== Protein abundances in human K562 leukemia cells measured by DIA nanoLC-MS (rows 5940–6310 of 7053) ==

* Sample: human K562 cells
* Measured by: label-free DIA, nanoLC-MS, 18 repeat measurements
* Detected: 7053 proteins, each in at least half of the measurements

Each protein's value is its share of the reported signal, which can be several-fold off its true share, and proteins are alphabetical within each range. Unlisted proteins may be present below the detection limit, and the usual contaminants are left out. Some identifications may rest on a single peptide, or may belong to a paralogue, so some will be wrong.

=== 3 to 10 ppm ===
gene	protein_id	protein
ABCC5	O15440	ATP-binding cassette sub-family C member 5
ADAM17	P78536	Disintegrin and metalloproteinase domain-containing protein 17
AEN	Q8WTP8	Apoptosis-enhancing nuclease
AFF4	Q9UHB7	AF4/FMR2 family member 4
AGPAT3	Q9NRZ7	1-acyl-sn-glycerol-3-phosphate acyltransferase gamma
ALDH6A1	Q02252	Methylmalonate-semialdehyde/malonate-semialdehyde dehydrogenase [acylating], mitochondrial
ALG1	Q9BT22	Chitobiosyldiphosphodolichol beta-mannosyltransferase
ALKBH1	Q13686	Nucleic acid dioxygenase ALKBH1
ALMS1	Q8TCU4	Centrosome-associated protein ALMS1
ANGEL2	Q5VTE6	Protein angel homolog 2
ANK3	Q12955	Ankyrin-3
ANKRD39	Q53RE8	Ankyrin repeat domain-containing protein 39
ANKS6	Q68DC2	Ankyrin repeat and SAM domain-containing protein 6
ANO6	Q4KMQ2	Anoctamin-6
AP4B1	Q9Y6B7	AP-4 complex subunit beta-1
AP5M1	Q9H0R1	AP-5 complex subunit mu-1
APC	P25054	Adenomatous polyposis coli protein
APOBEC3G	Q9HC16	DNA dC->dU-editing enzyme APOBEC-3G
ARHGAP5	Q13017	Rho GTPase-activating protein 5
ARHGEF11	O15085	Rho guanine nucleotide exchange factor 11
ARHGEF18	Q6ZSZ5	Rho guanine nucleotide exchange factor 18
ARL6IP6	Q8N6S5	ADP-ribosylation factor-like protein 6-interacting protein 6
ARL8A	Q96BM9	ADP-ribosylation factor-like protein 8A
ARMC5	Q96C12	Armadillo repeat-containing protein 5
ARPC1A	Q92747	Actin-related protein 2/3 complex subunit 1A
ARRB2	P32121	Beta-arrestin-2
ASB1	Q9Y576	Ankyrin repeat and SOCS box protein 1
ASXL2	Q76L83	Putative Polycomb group protein ASXL2
ATAD5	Q96QE3	ATPase family AAA domain-containing protein 5
ATE1	O95260	Arginyl-tRNA--protein transferase 1
ATG2B	Q96BY7	Autophagy-related protein 2 homolog B
ATG4A	Q8WYN0	Cysteine protease ATG4A
ATP5IF1	Q9UII2	ATPase inhibitor, mitochondrial
ATP7B	P35670	Copper-transporting ATPase 2
AZI2	Q9H6S1	5-azacytidine-induced protein 2
BBS4	Q96RK4	BBSome complex member BBS4
BCDIN3D	Q7Z5W3	RNA 5'-monophosphate methyltransferase
BCL2L11	O43521	Bcl-2-like protein 11
BLOC1S2	Q6QNY1	Biogenesis of lysosome-related organelles complex 1 subunit 2
BLTP2	Q14667	Bridge-like lipid transfer protein family member 2
BLTP3B	A0JNW5	Bridge-like lipid transfer protein family member 3B
BORCS8	Q96FH0	BLOC-1-related complex subunit 8
BRIP1	Q9BX63	Fanconi anemia group J protein
BTBD1	Q9H0C5	BTB/POZ domain-containing protein 1
C14orf119	Q9NWQ9	Uncharacterized protein C14orf119
CARS2	Q9HA77	Probable cysteine--tRNA ligase, mitochondrial
CASP8AP2	Q9UKL3	CASP8-associated protein 2
CASTOR2	A6NHX0	Cytosolic arginine sensor for mTORC1 subunit 2
CCDC88C	Q9P219	Protein Daple
CCDC90B	Q9GZT6	Coiled-coil domain-containing protein 90B, mitochondrial
CCP110	O43303	Centriolar coiled-coil protein of 110 kDa
CDCA7	Q9BWT1	Cell division cycle-associated protein 7
CDK17	Q00537	Cyclin-dependent kinase 17
CDT1	Q9H211	DNA replication factor Cdt1
CENPI	Q92674	Centromere protein I
CEP152	O94986	Centrosomal protein of 152 kDa
CEP95	Q96GE4	Centrosomal protein of 95 kDa
CKAP2L	Q8IYA6	Cytoskeleton-associated protein 2-like
CNOT6	Q9ULM6	CCR4-NOT transcription complex subunit 6
CNST	Q6PJW8	Consortin
COL18A1	P39060	Collagen alpha-1(XVIII) chain
COL1A1	P02452	Collagen alpha-1(I) chain
COL1A2	P08123	Collagen alpha-2(I) chain
COL2A1	P02458	Collagen alpha-1(II) chain
COQ8B	Q96D53	Atypical kinase COQ8B, mitochondrial
COQ9	O75208	Ubiquinone biosynthesis protein COQ9, mitochondrial
CREBBP	Q92793	CREB-binding protein
CRTC3	Q6UUV7	CREB-regulated transcription coactivator 3
DAG1	Q14118	Dystroglycan 1
DAPK1	P53355	Death-associated protein kinase 1
DDIT4	Q9NX09	DNA damage-inducible transcript 4 protein
DEAF1	O75398	Deformed epidermal autoregulatory factor 1 homolog
DEGS1	O15121	Sphingolipid delta(4)-desaturase DES1
DEPDC1B	Q8WUY9	DEP domain-containing protein 1B
DHRS13	Q6UX07	Dehydrogenase/reductase SDR family member 13
DHX32	Q7L7V1	Putative pre-mRNA-splicing factor ATP-dependent RNA helicase DHX32
DIPK2A	Q8NDZ4	Divergent protein kinase domain 2A
DOK3	Q7L591	Docking protein 3
DTX2	Q86UW9	Probable E3 ubiquitin-protein ligase DTX2
DTX3L	Q8TDB6	E3 ubiquitin-protein ligase DTX3L
DVL1	O14640	Segment polarity protein dishevelled homolog DVL-1
DYNC2I1	Q8WVS4	Cytoplasmic dynein 2 intermediate chain 1
EEF2KMT	Q96G04	Protein-lysine N-methyltransferase EEF2KMT
EEIG2	Q5T8I3	EEIG family member 2
ELMO2	Q96JJ3	Engulfment and cell motility protein 2
EMC9	Q9Y3B6	ER membrane protein complex subunit 9
EME1	Q96AY2	Structure-specific endonuclease subunit EME1
ENTR1	Q96C92	Endosome-associated-trafficking regulator 1
EPC1	Q9H2F5	Enhancer of polycomb homolog 1
EPHX1	P07099	Epoxide hydrolase 1
ERMP1	Q7Z2K6	Endoplasmic reticulum metallopeptidase 1
ETFRF1	Q6IPR1	Electron transfer flavoprotein regulatory factor 1
EVL	Q9UI08	Ena/VASP-like protein
FAM118B	Q9BPY3	Protein FAM118B
FAM193B	Q96PV7	Protein FAM193B
FAM210A	Q96ND0	Protein FAM210A
FAM236D/FAM236C	A0A1B0GTK5	Protein FAM236D
FANCC	Q00597	Fanconi anemia group C protein
FANCE	Q9HB96	Fanconi anemia group E protein
FANCG	O15287	Fanconi anemia group G protein
FBLN1	P23142	Fibulin-1
FBXL12	Q9NXK8	F-box/LRR-repeat protein 12
FBXL19	Q6PCT2	F-box/LRR-repeat protein 19
FCSK	Q8N0W3	L-fucose kinase
FDX2	Q6P4F2	Ferredoxin-2, mitochondrial
FGF2	P09038	Fibroblast growth factor 2
FHIP1B	Q8N612	FHF complex subunit HOOK-interacting protein 1B
FKBP7	Q9Y680	Peptidyl-prolyl cis-trans isomerase FKBP7
FLVCR1	Q9Y5Y0	Choline/ethanolamine transporter FLVCR1
FNBP1	Q96RU3	Formin-binding protein 1
FOXP1	Q9H334	Forkhead box protein P1
FURIN	P09958	Furin
GAB1	Q13480	GRB2-associated-binding protein 1
GALC	P54803	Galactocerebrosidase
GALNT12	Q8IXK2	Polypeptide N-acetylgalactosaminyltransferase 12
GALT	P07902	Galactose-1-phosphate uridylyltransferase
GBA2	Q9HCG7	Non-lysosomal glucosylceramidase
GHDC	Q8N2G8	GH3 domain-containing protein
GLB1L2	Q8IW92	Beta-galactosidase-1-like protein 2
GLCCI1	Q86VQ1	Glucocorticoid-induced transcript 1 protein
GLIPR2	Q9H4G4	Golgi-associated plant pathogenesis-related protein 1
GNPDA2	Q8TDQ7	Glucosamine-6-phosphate deaminase 2
GOLT1B	Q9Y3E0	Vesicle transport protein GOT1B
GPAT3	Q53EU6	Glycerol-3-phosphate acyltransferase 3
GPAT4	Q86UL3	Glycerol-3-phosphate acyltransferase 4
GPSM3	Q9Y4H4	G-protein-signaling modulator 3
GTF3A	Q92664	Transcription factor IIIA
GZF1	Q9H116	GDNF-inducible zinc finger protein 1
HABP2	Q14520	Factor VII-activating protease
HELB	Q8NG08	DNA helicase B
HERC3	Q15034	Probable E3 ubiquitin-protein ligase HERC3
HIVEP1	P15822	Zinc finger protein 40
HNRNPCL3/HNRNPCL1/HNRNPCL4	B7ZW38	Heterogeneous nuclear ribonucleoprotein C-like 3
HSCB	Q8IWL3	Iron-sulfur cluster co-chaperone protein HscB
HYCC2	Q8IXS8	Hyccin 2
IKBIP	Q70UQ0	Inhibitor of nuclear factor kappa-B kinase-interacting protein
ILVBL	A1L0T0	2-hydroxyacyl-CoA lyase 2
ING1	Q9UK53	Inhibitor of growth protein 1
INPP1	P49441	Inositol polyphosphate 1-phosphatase
INPP4A	Q96PE3	Inositol polyphosphate-4-phosphatase type I A
INPP5K	Q9BT40	Inositol polyphosphate 5-phosphatase K
INTS6L	Q5JSJ4	Integrator complex subunit 6-like
IP6K1	Q92551	Inositol hexakisphosphate kinase 1
IQSEC2	Q5JU85	IQ motif and SEC7 domain-containing protein 2
ITGAV	P06756	Integrin alpha-V
ITGB4	P16144	Integrin beta-4
JAG2	Q9Y219	Protein jagged-2
KAZN	Q674X7	Kazrin
KBTBD7	Q8WVZ9	Kelch repeat and BTB domain-containing protein 7
KDM4B	O94953	Lysine-specific demethylase 4B
KDM4C	Q9H3R0	Lysine-specific demethylase 4C
KLHDC10	Q6PID8	Kelch domain-containing protein 10
KLHDC8B	Q8IXV7	Kelch domain-containing protein 8B
KMT2C	Q8NEZ4	Histone-lysine N-methyltransferase 2C
KPTN	Q9Y664	KICSTOR complex protein kaptin
KRIT1	O00522	Krev interaction trapped protein 1
LEMD2	Q8NC56	LEM domain-containing protein 2
LEPR	P48357	Leptin receptor
LIG4	P49917	DNA ligase 4
LMAN2L	Q9H0V9	VIP36-like protein
LPCAT3	Q6P1A2	Lysophospholipid acyltransferase 5
LPIN1	Q14693	Phosphatidate phosphatase LPIN1
MACC1	Q6ZN28	Metastasis-associated in colon cancer protein 1
MACO1	Q8N5G2	Macoilin
MAP3K1	Q13233	Mitogen-activated protein kinase kinase kinase 1
MAP3K2	Q9Y2U5	Mitogen-activated protein kinase kinase kinase 2
MAP7	Q14244	Ensconsin
MAPK9	P45984	Mitogen-activated protein kinase 9
MAST2	Q6P0Q8	Microtubule-associated serine/threonine-protein kinase 2
MBD4	O95243	Methyl-CpG-binding domain protein 4
MCRS1	Q96EZ8	Microspherule protein 1
MECOM	Q03112	Histone-lysine N-methyltransferase MECOM
MEF2D	Q14814	Myocyte-specific enhancer factor 2D
MEX3A	A1L020	RNA-binding protein MEX3A
MEX3C	Q5U5Q3	RNA-binding E3 ubiquitin-protein ligase MEX3C
MEX3D	Q86XN8	RNA-binding protein MEX3D
MGAT2	Q10469	Alpha-1,6-mannosyl-glycoprotein 2-beta-N-acetylglucosaminyltransferase
MIEF2	Q96C03	Mitochondrial dynamics protein MID49
MIER2	Q8N344	Mesoderm induction early response protein 2
MINDY1	Q8N5J2	Ubiquitin carboxyl-terminal hydrolase MINDY-1
MLLT6	P55198	Protein AF-17
MLX	Q9UH92	Max-like protein X
MOB3A	Q96BX8	MOB kinase activator 3A
MON1A	Q86VX9	Vacuolar fusion protein MON1 homolog A
MOSPD2	Q8NHP6	Motile sperm domain-containing protein 2
MPLKIP	Q8TAP9	M-phase-specific PLK1-interacting protein
MSRB2	Q9Y3D2	Methionine-R-sulfoxide reductase B2, mitochondrial
MT-ND2	P03891	NADH-ubiquinone oxidoreductase chain 2
MTERF1	Q99551	Transcription termination factor 1, mitochondrial
MTERF2	Q49AM1	Transcription termination factor 2, mitochondrial
MTERF4	Q7Z6M4	Transcription termination factor 4, mitochondrial
MTFMT	Q96DP5	Methionyl-tRNA formyltransferase, mitochondrial
MTG2	Q9H4K7	Mitochondrial ribosome-associated GTPase 2
MTMR4	Q9NYA4	Phosphatidylinositol-3,5-bisphosphate 3-phosphatase MTMR4
MTRF1	O75570	Peptide chain release factor 1, mitochondrial
MTRF1L	Q9UGC7	Peptide chain release factor 1-like, mitochondrial
N4BP3	O15049	NEDD4-binding protein 3
NAA80	Q93015	N-alpha-acetyltransferase 80
NAXD	Q8IW45	ATP-dependent (S)-NAD(P)H-hydrate dehydratase
NCOA4	Q13772	Nuclear receptor coactivator 4
NCS1	P62166	Neuronal calcium sensor 1
NCSTN	Q92542	Nicastrin
NEIL2	Q969S2	Endonuclease 8-like 2
NFXL1	Q6ZNB6	NF-X1-type zinc finger protein NFXL1
NFYA	P23511	Nuclear transcription factor Y subunit alpha
NRGN	Q92686	Neurogranin
NUBPL	Q8TB37	Iron-sulfur cluster transfer protein NUBPL
NUS1	Q96E22	Dehydrodolichyl diphosphate synthase complex subunit NUS1
OIP5	O43482	Protein Mis18-beta
OMA1	Q96E52	Metalloendopeptidase OMA1, mitochondrial
OPN1SW	P03999	Short-wave-sensitive opsin 1
OXLD1	Q5BKU9	Oxidoreductase-like domain-containing protein 1
PALMD	Q9NP74	Palmdelphin
PALS1	Q8N3R9	Protein PALS1
PAN3	Q58A45	PAN2-PAN3 deadenylation complex subunit PAN3
PARD3	Q8TEW0	Partitioning defective 3 homolog
PARP14	Q460N5	Protein mono-ADP-ribosyltransferase PARP14
PCSK9	Q8NBP7	Proprotein convertase subtilisin/kexin type 9
PDE6D	O43924	Retinal rod rhodopsin-sensitive cGMP 3',5'-cyclic phosphodiesterase subunit delta
PDP2	Q9P2J9	[Pyruvate dehydrogenase [acetyl-transferring]]-phosphatase 2, mitochondrial
PEX11B	O96011	Peroxisomal membrane protein 11B
PEX13	Q92968	Peroxisomal membrane protein PEX13
PHC3	Q8NDX5	Polyhomeotic-like protein 3
PI4K2B	Q8TCG2	Phosphatidylinositol 4-kinase type 2-beta
PIP5K1A	Q99755	Phosphatidylinositol 4-phosphate 5-kinase type-1 alpha
PKP2	Q99959	Plakophilin-2
PLA2G15	Q8NCC3	Lysosomal phospholipase A and acyltransferase
PLEKHA2	Q9HB19	Pleckstrin homology domain-containing family A member 2
PLEKHO2	Q8TD55	Pleckstrin homology domain-containing family O member 2
PMM1	Q92871	Phosphomannomutase 1
PMS2P11	Q13670	Putative postmeiotic segregation increased 2-like protein 11
POFUT2	Q9Y2G5	GDP-fucose protein O-fucosyltransferase 2
POGK	Q9P215	Pogo transposable element with KRAB domain
POGLUT1	Q8NBL1	Protein O-glucosyltransferase 1
POLR2I	P36954	DNA-directed RNA polymerase II subunit RPB9
PPP1R14C	Q8TAE6	Protein phosphatase 1 regulatory subunit 14C
PPP1R16A	Q96I34	Protein phosphatase 1 regulatory subunit 16A
PRDM15	P57071	PR domain zinc finger protein 15
PRKD3	O94806	Serine/threonine-protein kinase D3
PRR12	Q9ULL5	Proline-rich protein 12
PRR14	Q9BWN1	Proline-rich protein 14
PRR14L	Q5THK1	Protein PRR14L
PRXL2B	Q8TBF2	Prostamide/prostaglandin F synthase
PTBP2	Q9UKA9	Polypyrimidine tract-binding protein 2
PUSL1	Q8N0Z8	tRNA pseudouridine synthase-like 1
PWWP2A	Q96N64	PWWP domain-containing protein 2A
PXK	Q7Z7A4	PX domain-containing protein kinase-like protein
PXMP4	Q9Y6I8	Peroxisomal membrane protein 4
PYGO2	Q9BRQ0	Pygopus homolog 2
Q6ZSR9	Q6ZSR9	Uncharacterized protein FLJ45252
QSOX2	Q6ZRP7	Sulfhydryl oxidase 2
RAB12	Q6IQ22	Ras-related protein Rab-12
RAB22A	Q9UL26	Ras-related protein Rab-22A
RAB8B	Q92930	Ras-related protein Rab-8B
RABAC1	Q9UI14	Prenylated Rab acceptor protein 1
RAD54L2	Q9Y4B4	Helicase ARIP4
RBBP9	O75884	Serine hydrolase RBBP9
RBM18	Q96H35	Probable RNA-binding protein 18
RBM23	Q86U06	Probable RNA-binding protein 23
RFX5	P48382	DNA-binding protein RFX5
RIPOR1	Q6ZS17	Rho family-interacting cell polarization regulator 1
RNF146	Q9NTX7	E3 ubiquitin-protein ligase RNF146
RNF4	P78317	E3 ubiquitin-protein ligase RNF4
ROGDI	Q9GZN7	Protein rogdi homolog
ROMO1	P60602	Reactive oxygen species modulator 1
RRN3	Q9NYV6	RNA polymerase I-specific transcription initiation factor RRN3
RSAD1	Q9HA92	Radical S-adenosyl methionine domain-containing protein 1, mitochondrial
RSPRY1	Q96DX4	RING finger and SPRY domain-containing protein 1
RUBCN	Q92622	Run domain Beclin-1-interacting and cysteine-rich domain-containing protein
S100PBP	Q96BU1	S100P-binding protein
SCAND1	P57086	SCAN domain-containing protein 1
SCPEP1	Q9HB40	Retinoid-inducible serine carboxypeptidase
SCYL3	Q8IZE3	Protein-associating with the carboxyl-terminal domain of ezrin
SDCCAG8	Q86SQ7	Serologically defined colon cancer antigen 8
SDR39U1	Q9NRG7	Epimerase family protein SDR39U1
SEC11C	Q9BY50	Signal peptidase complex catalytic subunit SEC11C
SECISBP2L	Q93073	Selenocysteine insertion sequence-binding protein 2-like
SEL1L	Q9UBV2	Protein sel-1 homolog 1
SENP7	Q9BQF6	Sentrin-specific protease 7
SERGEF	Q9UGK8	Secretion-regulating guanine nucleotide exchange factor
SETD1B	Q9UPS6	Histone-lysine N-methyltransferase SETD1B
SHB	Q15464	SH2 domain-containing adapter protein B
SIK3	Q9Y2K2	Serine/threonine-protein kinase SIK3
SIPA1L1	O43166	Signal-induced proliferation-associated 1-like protein 1
SIRT3	Q9NTG7	NAD-dependent protein deacetylase sirtuin-3, mitochondrial
SIX4	Q9UIU6	Homeobox protein SIX4
SIX5	Q8N196	Homeobox protein SIX5
SKIL	P12757	Ski-like protein
SLC10A4	Q96EP9	Sodium/bile acid cotransporter 4
SLC25A32	Q9H2D1	Solute carrier family 25 member 32
SLC25A42	Q86VD7	Mitochondrial coenzyme A transporter SLC25A42
SLX4	Q8IY92	Structure-specific endonuclease subunit SLX4
SMUG1	Q53HV7	Single-strand selective monofunctional uracil DNA glycosylase
SNTA1	Q13424	Alpha-1-syntrophin
SP2	Q02086	Transcription factor Sp2
SPATA33	Q96N06	Spermatogenesis-associated protein 33
SPICE1	Q8N0Z3	Spindle and centriole-associated protein 1
SPIN4	Q56A73	Spindlin-4
SRR	Q9GZT4	Serine racemase
SRSF8	Q9BRL6	Serine/arginine-rich splicing factor 8
SS18L1	O75177	Calcium-responsive transactivator
SUFU	Q9UMX1	Suppressor of fused homolog
SYTL4	Q96C24	Synaptotagmin-like protein 4
TAB2	Q9NYJ8	TGF-beta-activated kinase 1 and MAP3K7-binding protein 2
TAF11	Q15544	Transcription initiation factor TFIID subunit 11
TAF1C	Q15572	TATA box-binding protein-associated factor RNA polymerase I subunit C
TAPBP	O15533	Tapasin
TARBP1	Q13395	tRNA (guanosine(18)-2'-O)-methyltransferase TARBP1
TATDN2	Q93075	3'-5' RNA nuclease TATDN2
TBC1D10A	Q9BXI6	TBC1 domain family member 10A
TCIRG1	Q13488	V-type proton ATPase 116 kDa subunit a 3
TEDC1	Q86SX3	Tubulin epsilon and delta complex protein 1
TGIF1	Q15583	Homeobox protein TGIF1
THTPA	Q9BU02	Thiamine-triphosphatase
TJAP1	Q5JTD0	Tight junction-associated protein 1
TMED1	Q13445	Transmembrane emp24 domain-containing protein 1
TMEM164	Q5U3C3	Transmembrane protein 164
TMEM192	Q8IY95	Transmembrane protein 192
TMEM201	Q5SNT2	Transmembrane protein 201
TMSB10	P63313	Thymosin beta-10
TMX3	Q96JJ7	Protein disulfide-isomerase TMX3
TOP1MT	Q969P6	DNA topoisomerase I, mitochondrial
TRAK1	Q9UPV9	Trafficking kinesin-binding protein 1
TRDMT1	O14717	tRNA (cytosine(38)-C(5))-methyltransferase
TRMT13	Q9NUP7	tRNA:m(4)X modification enzyme TRM13 homolog
TRPT1	Q86TN4	tRNA 2'-phosphotransferase 1
TTC31	Q49AM3	Tetratricopeptide repeat protein 31
TUBGCP5	Q96RT8	Gamma-tubulin complex component 5
TVP23B	Q9NYZ1	Golgi apparatus membrane protein TVP23 homolog B
TWNK	Q96RR1	Twinkle mtDNA helicase
TXNL4B	Q9NX01	Thioredoxin-like protein 4B
UBAC2	Q8NBM4	Ubiquitin-associated domain-containing protein 2
UBALD1	Q8TB05	UBA-like domain-containing protein 1
UGCG	Q16739	Ceramide glucosyltransferase
ULK3	Q6PHR2	Serine/threonine-protein kinase ULK3
UPF3A	Q9H1J1	Regulator of nonsense transcripts 3A
USP54	Q70EL1	Ubiquitin carboxyl-terminal hydrolase 54
USP6NL	Q92738	USP6 N-terminal-like protein
UXS1	Q8NBZ7	UDP-glucuronic acid decarboxylase 1
VAMP4	O75379	Vesicle-associated membrane protein 4
VPS13B	Q7Z7G8	Intermembrane lipid transfer protein VPS13B
VWDE	Q8N2E2	von Willebrand factor D and EGF domain-containing protein
WDR20	Q8TBZ3	WD repeat-containing protein 20
WDR35	Q9P2L0	WD repeat-containing protein 35
WDR53	Q7Z5U6	WD repeat-containing protein 53
YIF1A	O95070	Protein YIF1A
YJU2B	P13994	Probable splicing factor YJU2B
ZBTB10	Q96DT7	Zinc finger and BTB domain-containing protein 10
ZBTB43	O43298	Zinc finger and BTB domain-containing protein 43
ZBTB44	Q8NCP5	Zinc finger and BTB domain-containing protein 44
ZC3H12A	Q5D1E8	Endoribonuclease ZC3H12A
ZDHHC14	Q8IZN3	Palmitoyltransferase ZDHHC14
ZFP1	Q6P2D0	Zinc finger protein 1 homolog
ZFP3	Q96NJ6	Zinc finger protein 3 homolog
ZFX	P17010	Zinc finger X-chromosomal protein
ZFYVE1	Q9HBF4	Zinc finger FYVE domain-containing protein 1
ZKSCAN8	Q15776	Zinc finger protein with KRAB and SCAN domains 8
ZMYM6	O95789	Zinc finger MYM-type protein 6
ZNF100	Q8IYN0	Zinc finger protein 100
ZNF146	Q15072	Zinc finger protein OZF
ZNF22	P17026	Zinc finger protein 22
ZNF280C	Q8ND82	Zinc finger protein 280C
ZNF485	Q8NCK3	Zinc finger protein 485
ZNF511	Q8NB15	Zinc finger protein 511
ZNF552	Q9H707	Zinc finger protein 552
ZNF566	Q969W8	Zinc finger protein 566
ZNF639	Q9UID6	Zinc finger protein 639
ZNF669	Q96BR6	Zinc finger protein 669
ZNF691	Q5VV52	Zinc finger protein 691
ZNF746	Q6NUN9	Zinc finger protein 746
ZNF8	P17098	Zinc finger protein 8